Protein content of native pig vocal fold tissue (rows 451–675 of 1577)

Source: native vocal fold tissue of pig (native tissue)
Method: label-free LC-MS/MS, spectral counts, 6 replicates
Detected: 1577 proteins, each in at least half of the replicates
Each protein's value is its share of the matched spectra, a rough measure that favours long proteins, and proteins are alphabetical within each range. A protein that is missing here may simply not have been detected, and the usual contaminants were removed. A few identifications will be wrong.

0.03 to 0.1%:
Inter-alpha-trypsin inhibitor heavy chain H3 (A0A480MWS9); Collagen alpha-1(XV) chain (A0A480RME8); O-acetyl-ADP-ribose deacetylase MACROD1 isoform X1 (A0A480VQB5); Amine oxidase (A0A480YBM4); Programmed cell death 6-interacting protein (A0A8D0Q6H0); Calsequestrin (A0A8D0QQG4); 6-phosphogluconate dehydrogenase, decarboxylating (A0A8D0WM34); Carnitine O-palmitoyltransferase 2, mitochondrial (A0A8D1I9E8); Heterogeneous nuclear ribonucleoprotein M (A0A8D1IKF8); Major vault protein (A0A8D1K9Y2); ATP-citrate synthase (ACLY); Angiotensinogen (AGT); 4-trimethylaminobutyraldehyde dehydrogenase (ALDH9A1); Rho GDP-dissociation inhibitor 1 (ARHGDIA); Sodium/potassium-transporting ATPase subunit beta-1 (ATP1B1); ATP synthase F(0) complex subunit e, mitochondrial (ATP5ME); Carbonic anhydrase (CA1); Caveolin-1 (CAV1).
T-complex protein 1 subunit beta (CCT2); T-complex protein 1 subunit delta (CCT4); UMP-CMP kinase (CMPK1); Collagen alpha-1(XVIII) chain (COL18A1); Carnitine O-palmitoyltransferase 1, muscle isoform (CPT1B); Spliceosome RNA helicase DDX39B (DDX39B); 2,4-dienoyl-CoA reductase [(3E)-enoyl-CoA-producing], mitochondrial (DECR1); EGF-containing fibulin-like extracellular matrix protein 1 (EFEMP1); Fatty acid synthase (FASN); Fascin (FSCN1); Glutamine amidotransferase-like class 1 domain-containing protein 3A, mitochondrial (GATD3); Glutamate dehydrogenase 1, mitochondrial (GLUD1); maleylacetoacetate isomerase (GSTZ1); Glycogen [starch] synthase (GYS1); Histone H2B (H2BC20); Heteroous nuclear ribonucleoprotein U (HNRNPU); 10 kDa heat shock protein, mitochondrial (HSPE1); Inhibitor of carbonic anhydrase (INHCA).
Importin subunit alpha (KPNA4); Serpin domain-containing protein (LOC106504547); Leucine-rich PPR motif-containing protein, mitochondrial (LRPPRC); Leukotriene A(4) hydrolase (LTA4H); Matrin-3 (MATR3); Myosin-binding protein C, slow-type (MYBPC1); Cytochrome c oxidase subunit NDUFA4 (NDUFA4); NADH dehydrogenase [ubiquinone] 1 alpha subcomplex subunit 5 (NDUFA5); NADH dehydrogenase [ubiquinone] iron-sulfur protein 8, mitochondrial (NDUFS8); Nidogen-2 (NID2); Nipsnap homolog 2 (NIPSNAP2); Nucleoside diphosphate kinase B (NME2); Succinyl-CoA:3-ketoacid coenzyme A transferase 1, mitochondrial (OXCT1); Carboxylic ester hydrolase (PLE-B9); Radixin (RDX); Large ribosomal subunit protein uL6 (RPL9); Small ribosomal subunit protein eS12 (RPS12); 40S ribosomal protein S8 (RPS8).
Reticulon (RTN4); Protein S100-A10 (S100A10); Serpin B5 (SERPINB5); Staphylococcal nuclease domain-containing protein (SND1); Small nuclear ribonucleoprotein Sm D1 (SNRPD1); Synaptotagmin binding cytoplasmic RNA interacting protein (SYNCRIP); Tenascin XB (TNXB); Versican core protein (VCAN); Vacuolar protein sorting-associated protein 35 (VPS35); Vitronectin (VTN).

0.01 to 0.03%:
Tubulin alpha chain (A0A480IR85); Myosin-11 (A0A480J9N1); Cathepsin D (A0A480M5F4); Mitochondrial amidoxime reducing component 2 (A0A480MK06); Isocitrate dehydrogenase (A0A480P340); Ubiquinone biosynthesis protein (A0A480PNJ5); Aldo-keto reductase family 1 member C3 isoform 1 (A0A480QKT7); Complement factor H isoform a (A0A480TLF3); Arginine--tRNA ligase, cytoplasmic (A0A480TM87); Guanine nucleotide-binding protein G(s) subunit alpha (A0A480UPA5); Laminin subunit alpha-2 isoform b (A0A480VXV2); Alpha-1-acid glycoprotein (A0A480W4S2); T-complex protein 1 subunit gamma (A0A480WDC3); IgG heavy chain (A0A480WYE0); Fumarylacetoacetate hydrolase domain-containing protein 2 (A0A480XVY9); Annexin (A0A480XZU6).
Dynamin-1-like protein (A0A480YZG3); Non-selective voltage-gated ion channel VDAC3 (A0A481D4E6); Large ribosomal subunit protein uL15 (A0A4X1SN08); Glycerol-3-phosphate dehydrogenase (A0A4X1UFJ9); 26S proteasome non-ATPase regulatory subunit 2 (A0A4X1UPM3); Glutaredoxin-3 (A0A4X1V830); Ig-like domain-containing protein (A0A5G2R1F2); Nucleophosmin (A0A8D0IZH2); Large ribosomal subunit protein uL18 (A0A8D0K3N9); High mobility group protein B1 (A0A8D0NNQ3); Myozenin 3 (A0A8D0W656); NADH dehydrogenase [ubiquinone] 1 alpha subcomplex subunit 6 (A0A8D0Z0K9); Serpin domain-containing protein (A0A8D0Z886); Leucine-rich repeat-containing protein 59 (A0A8D1CVP7); Transmembrane p24 trafficking protein 4 (A0A8D1DK60); Apolipoprotein A-IV (A0A8D1DXL5).
40S ribosomal protein S25 (A0A8D1FMI4); Calponin-homology (CH) domain-containing protein (A0A8D1R0U0); Elongation factor 1-delta (A0A8D1SK29); Ig-like domain-containing protein (A0A8D1T040); NADH dehydrogenase [ubiquinone] 1 beta subcomplex subunit 9 (A0A8D1T202); ATP synthase F(1) complex subunit delta, mitochondrial (A0A8D1ULK3); Protein phosphatase 1 regulatory subunit 7 (A0A8D1WKB8); Ig-like domain-containing protein (A0A8D1YDR1); Myosin light chain kinase, smooth muscle (A0A8D1YDW6); Endoplasmic reticulum resident protein 44 (A0A8D2CBT0); Alanine--tRNA ligase (AARS1); Acetyl-CoA acyltransferase 2 (ACAA2); Alpha-centractin (ACTR1A); Annexin A1 (ANXA1); Annexin (ANXA7); AP-2 complex subunit alpha (AP2A1).
DNA-(apurinic or apyrimidinic site) endonuclease (APEX1); Apolipoprotein B (APOB); ADP ribosylation factor 1 (ARF1); Arp2/3 complex 34 kDa subunit (ARPC2); Aspartyl/asparaginyl beta-hydroxylase (ASPH); Basigin (BSG); Protein S100-A9 (C3S7K6); Carbonic anhydrase (CA2); Calmodulin 3 (CALM1); Calpain small subunit 1 (CAPNS1); F-actin-capping protein subunit beta (CAPZB); T-complex protein 1 subunit epsilon (CCT5); Cadherin-13 (CDH13); Calponin-1 (CNN1); Collagen alpha-5(VI) chain (COL6A5); Collagen type VI alpha 6 chain (COL6A6).
Collagen alpha-1(VII) chain (COL7A1); Coatomer subunit beta' (COPB2); Exportin-2 (CSE1L); Catenin alpha-1 (CTNNA1); Catenin beta 1 (CTNNB1); Cytochrome b5 (CYB5A); cytochrome-b5 reductase (CYB5R1); DDAH family member 2, ADMA-independent (DDAH2); ATP-dependent RNA helicase (DDX1); Dehydrogenase/reductase SDR family member 7C (DHRS7C); Dipeptidyl peptidase 2 (DPP7); Dermatopontin (DPT); Elongation factor 1-beta (EEF1B); Eukaryotic translation initiation factor 3 subunit A (EIF3A); Glycerophosphocholine cholinephosphodiesterase ENPP6 (ENPP6); Bifunctional epoxide hydrolase 2 (EPHX2).
Endoplasmic reticulum resident protein 29 (ERP29); S-formylglutathione hydrolase (ESD); Fatty acid-binding protein, heart (FABP3); Fatty acid-binding protein, adipocyte (FABP4); Fructose-1,6-bisphosphatase isozyme 2 (FBP2); Fetuin B (FETUB); peptidylprolyl isomerase (FKBP11); Glucose-6-phosphate 1-dehydrogenase (G6PD); Stalled ribosome sensor GCN1 (GCN1); Guided entry of tail-anchored proteins factor 3, ATPase (GET3); Guanine nucleotide-binding protein G(i) subunit alpha-2 (GNAI2); Glycerol-3-phosphate dehydrogenase (GPD2); Glutathione S-transferase omega-1 (GSTO1); Hyaluronan and proteoglycan link protein 1 (HAPLN1); Hedgehog acyltransferase like (HHATL); Hexokinase-2 (HKDC1).
Hydroxysteroid dehydrogenase-like protein 2 (HSDL2); Heat shock protein 90 alpha family class B member 1 (HSP90AB1); 60 kDa heat shock protein, mitochondrial (HSPD1); Isoleucine--tRNA ligase, mitochondrial (IARS2); Integrin beta (ITGB4); Potassium channel tetramerization domain containing 12 (KCTD12); Glutathione S-transferase LANCL1 (LANCL1); Probable D-lactate dehydrogenase, mitochondrial (LDHD); Lamin-B1 (LMNB1); IF rod domain-containing protein (LOC100737483); Lon protease homolog, mitochondrial (LONP1); Microfibril-associated glycoprotein 4 (MFAP4); ATP synthase F(0) complex subunit 8 (MT-ATP8); Myosin heavy chain 14 (MYH14); Myosin regulatory light polypeptide 9 (MYL9); N-acetylneuraminate-9-phosphate synthase (NANS).
Protein NDRG2 (NDRG2); NADH dehydrogenase [ubiquinone] 1 alpha subcomplex subunit 8 (NDUFA8); NADH dehydrogenase [ubiquinone] 1 beta subcomplex subunit 8, mitochondrial (NDUFB8); NADH dehydrogenase [ubiquinone] iron-sulfur protein 5 (NDUFS5); Niban apoptosis regulator 2 (NIBAN2); Aminopeptidase (NPEPPS); NAD(P)H dehydrogenase [quinone] 1 (NQO1); MHC class I antigen (PA14); Polyadenylate-binding protein (PABPC1); Sorting and assembly machinery component 50 homolog (PARVB); PDZ and LIM domain protein 7 (PDLIM7); Xaa-Pro dipeptidase (PEPD); thioredoxin-dependent peroxiredoxin (PRDX4); Poly(rC) binding protein 2 (PRR13); small monomeric GTPase (RAB11B); small monomeric GTPase (RAP1B).
Reticulocalbin-1 (RCN1); Ras homolog family member C (RHOC); Large ribosomal subunit protein eL14 (RPL14); Large ribosomal subunit protein uL22 (RPL17); Large ribosomal subunit protein eL18 (RPL18); Large ribosomal subunit protein uL3 (RPL3); Small ribosomal subunit protein eS17 (RPS17); Small ribosomal subunit protein eS19 (RPS19); Small ribosomal subunit protein uS4 (RPS9); Ras suppressor protein 1 (RSU1); Protein S100-A1 (S100A1); Protein S100 (S100A8); Septin (SEPTIN7); Splicing factor proline and glutamine rich (SFPQ); SH3 domain binding glutamate rich protein (SH3BGR); Kelch like family member 23 (SSB).
Dolichyl-diphosphooligosaccharide--protein glycosyltransferase subunit STT3B (STT3B); T-complex protein 1 subunit alpha (TCP1); Thy-1 membrane glycoprotein (THY1); Talin 2 (TLN2); GOLD domain-containing protein (TMED10); Mitochondrial import receptor subunit TOM70 (TOMM70); Thioredoxin (TXN); Ubiquitin conjugating enzyme E2 D3 (UBE2D3); E2 ubiquitin-conjugating enzyme (UBE2L3); UDP-glucose 6-dehydrogenase (UGDH); UDP-glucose ceramide glucosyltransferase-like 1 (UGGT1); Complex III subunit 9 (UQCR10); Utrophin (UTRN); Vesicle-associated membrane protein-associated protein A (VAPA); von Willebrand factor (VWF); Exportin-1 (XPO1).
Tyrosine 3-monooxygenase/tryptophan 5-monooxygenase activation protein eta (YWHAH).